## Saccharomyces cerevisiae 3-ketoacyl-CoA thiolase, peroxisomal (POT1) [P27796]

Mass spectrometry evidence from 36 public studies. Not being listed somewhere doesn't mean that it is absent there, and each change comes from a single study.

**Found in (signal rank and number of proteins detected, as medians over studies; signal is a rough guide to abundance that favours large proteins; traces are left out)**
  meiotic cells  #360 of 2600 (1 study)
  colonies  #950 of 2500 (1 study)
  cultured cells  #1100 of 3000 (25 studies, middle half 450 to 1600)

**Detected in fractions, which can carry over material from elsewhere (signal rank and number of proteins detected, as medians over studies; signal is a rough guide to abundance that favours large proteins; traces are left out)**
  cultured cells, mitochondria  #780 of 2800 (3 studies, 230 to 920)

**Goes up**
  diploid SK1 budding yeast cells | 5 h vs 0 h in sporulation medium | 2x (n=3)
  diploid SK1 budding yeast cells | 10 h vs 0 h in sporulation medium | 2.2x (n=3)
  BY4741 yeast cells grown in glycerol medium | 4 h at 37 °C vs 25 °C, wild type | 14x (n=4)
  Saccharomyces cerevisiae whole-cell lysates from liquid culture | 48 h vs 24 h of growth, wild type | 5.3x (n=4)
  Saccharomyces cerevisiae BY4741 cells | 2 h glycerol at 37°C vs glucose, wild type | 11x (n=4)
  Saccharomyces cerevisiae cells | ethanol vs glucose as carbon source, wild type | quantified only in WT ethanol (n=4)
  whole cells of Saccharomyces cerevisiae strain BY4741 | oleate vs glucose as carbon source | 13x (n=4)
  haploid Saccharomyces cerevisiae cells grown in SCD medium | glucose starvation in SC medium for 20 h vs exponential growth in glucose medium | 6.5x (n=4)

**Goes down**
  Saccharomyces cerevisiae BY4741 yeast cells | spe1 deletion vs wild type, both under 6 h nitrogen starvation | 2x (n=4)
  Saccharomyces cerevisiae W303-derived yeast cells | pho81 deletion vs wild type, both under phosphate starvation | 2.4x (n=3)
  Saccharomyces cerevisiae W303-derived yeast cells | atg13 pho81 double deletion vs wild type, both under phosphate starvation | 2.5x (n=3)
  Saccharomyces cerevisiae W303-derived yeast cells | atg13 deletion vs wild type, both under nitrogen starvation | 12x (n=3)
  Saccharomyces cerevisiae W303-derived yeast cells | atg13 pho81 double deletion vs wild type, both under nitrogen starvation | 5.5x (n=3)
  haploid Saccharomyces cerevisiae cells grown in SCD medium | antimycin A vs no antimycin A, 20 h glucose starvation | 5.8x (n=4)
  mitochondria isolated from Saccharomyces cerevisiae YPH499 cells | 37 °C vs 23 °C in wild type | 1.9x (n=4)

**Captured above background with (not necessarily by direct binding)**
  IgG-Sepharose affinity purifications from oleate-grown Saccharomyces cerevisiae cells | Pex18-TPA pull-down vs untagged control pull-down | 320x (n=3)
  streptavidin pull-downs of desthiobiotin-labeled proteins from Saccharomyces cerevisiae cells | DestniID-Odc1 proximity labeling vs empty-vector control | quantified only in DestniID-Odc1 (n=3)